**Fgf21 Fibroblast growth factor 21 in Mus musculus**

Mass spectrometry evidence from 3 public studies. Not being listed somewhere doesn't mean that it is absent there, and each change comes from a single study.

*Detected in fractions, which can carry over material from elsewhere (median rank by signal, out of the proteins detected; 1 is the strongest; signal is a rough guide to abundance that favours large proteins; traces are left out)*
- Renca cells, extracellular vesicles [#120 of 840 (1 study)]

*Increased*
- insulin (10 nM, 6 h) vs untreated, in conditioned serum-free medium of differentiated C2C12 myotubes: 5.7-fold (n=5)

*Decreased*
- 450 mOsm/l medium vs 350 mOsm/l control, both at 37 °C, in quiescent primary lung fibroblasts from mice, grown to confluence in culture: 2-fold (n=2)
- 32 °C vs 37 °C, both in 350 mOsm/l medium, in quiescent primary lung fibroblasts from mice, grown to confluence in culture: 3.4-fold (n=2)